## Colon metabolite changes after Citrobacter rodentium infection in Acod1-deficient mice

Mice lacking aconitate decarboxylase 1, the enzyme that makes the immunoregulatory metabolite itaconate, were infected orally with Citrobacter rodentium. Their colons were collected 14 days later and compared with colons from naive knockout mice using a targeted panel of polar metabolites. In this model, Acod1-deficient mice lose weight and develop more colonic injury than wild-type animals.

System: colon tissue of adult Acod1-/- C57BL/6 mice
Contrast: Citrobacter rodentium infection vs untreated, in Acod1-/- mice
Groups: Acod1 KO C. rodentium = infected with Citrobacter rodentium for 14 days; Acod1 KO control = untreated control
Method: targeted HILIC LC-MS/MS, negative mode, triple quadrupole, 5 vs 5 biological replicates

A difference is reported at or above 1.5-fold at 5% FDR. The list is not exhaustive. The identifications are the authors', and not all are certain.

Of 35 compounds compared, 5 were higher and 2 lower in “Acod1 KO C. rodentium” than in “Acod1 KO control”.

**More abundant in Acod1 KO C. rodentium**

| Compound | Fold |
| --- | --- |
| Orotic acid | 7.1x |
| Glutathione disulfide | 4.3x |
| Aspartic acid | 2.9x |
| Glutamic acid | 2.5x |
| Citrulline | 2.4x |

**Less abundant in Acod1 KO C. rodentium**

| Name | Fold |
| --- | --- |
| Inosine | 14x |
| Hypoxanthine | 3.2x |

Oxidized glutathione, aspartate, glutamate and citrulline rise much as in infected wild-type colon, while orotic acid, a pyrimidine synthesis intermediate, increases most strongly here. The large drop in inosine mainly reflects unusually high inosine in uninfected knockout colon; hypoxanthine also falls. Inosine changes little with infection in wild-type mice.